== PER57 (Peroxidase 57), Arabidopsis thaliana ==

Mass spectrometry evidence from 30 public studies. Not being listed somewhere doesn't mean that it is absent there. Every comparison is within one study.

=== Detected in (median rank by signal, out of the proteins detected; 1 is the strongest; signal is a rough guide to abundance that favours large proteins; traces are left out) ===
- root: #190 of 4800 (7 studies, 48 to 470)
- seedling: #800 of 3800 (17 studies, middle half 550 to 1800)
- whole plant: #1400 of 4600 (3 studies, 890 to 1700)
- shoot: #2300 of 6000 (3 studies, 890 to 4200)
- seedling (Arabidopsis thaliana with Actinacidiphila bryophytorum): #1600 of 2400 (1 study)

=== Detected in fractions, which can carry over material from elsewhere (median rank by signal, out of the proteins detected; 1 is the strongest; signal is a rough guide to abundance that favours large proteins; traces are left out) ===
- root, plasma membrane: #120 of 4800 (1 study)

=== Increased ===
- roots of Arabidopsis thaliana seedlings | G. diazotrophicus PAL5 volatiles (21 days) vs no volatiles | 2.3-fold (n=3)
- seeds of Arabidopsis thaliana Col-0 | 48 h vs 26 h after imbibition | 2.6-fold (n=3)
- seeds of Arabidopsis thaliana accession Col-0 | imbibed (48 h) vs after-ripened seeds, monosomal fraction | quantified only in Col IM mono (n=3)

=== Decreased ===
- axenic Arabidopsis thaliana seedlings grown in vitro for 24 days | chs5 mutant vs Col-0 wild type, both mock-inoculated | 1.9-fold (n=3)
- 12-day-old Arabidopsis thaliana seedlings | snap33-1 mutant vs wild type | 1.9-fold (n=3)
- whole Arabidopsis thaliana plants | var1-1 mutant vs wild type, under cold stress at 12 °C | 6-fold (n=3)
- Arabidopsis thaliana Col-0 plants | nitrogen starvation vs control with nitrogen | 2.9-fold (n=4)
- Arabidopsis thaliana plants | carbon starvation vs control with carbon, in atg5 knockout | 2.9-fold (n=4)
- Arabidopsis thaliana plants | nitrogen starvation vs control with nitrogen, in atg5 knockout | 4.8-fold (n=4)
- Arabidopsis thaliana plants | nitrogen starvation vs control with nitrogen, in atg7 knockout | 5.1-fold (n=4)
- Arabidopsis thaliana plants | nitrogen starvation vs control with nitrogen, in atg8 nine-gene mutant | 6.2-fold (n=4)